Pseudomonas aeruginosa PA14_53400 – Probable oxidoreductase [A0A0H2Z6Z9]

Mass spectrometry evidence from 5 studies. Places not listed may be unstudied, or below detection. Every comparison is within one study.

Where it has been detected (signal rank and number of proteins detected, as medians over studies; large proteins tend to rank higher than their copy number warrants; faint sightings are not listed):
• pellicle biofilm	rank 1300 of 1800 (1 study)
• cultured cells	rank 1700 of 2700 (4 studies, 1300 to 2800)

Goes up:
• 10 µM calprotectin vs untreated — Pseudomonas aeruginosa PA14 cells grown in metal-replete chemically defined medium — 1.6-fold (n=5)
• nutrient-replete growth vs 48 h nitrogen starvation — Pseudomonas aeruginosa UCBPP-PA14 cells in MOPS minimal medium — 4.5-fold (n=4)

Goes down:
• 24 h carbon starvation (after nitrogen starvation) vs 48 h nitrogen starvation — Pseudomonas aeruginosa UCBPP-PA14 cells in MOPS minimal medium — 8.4-fold (n=4)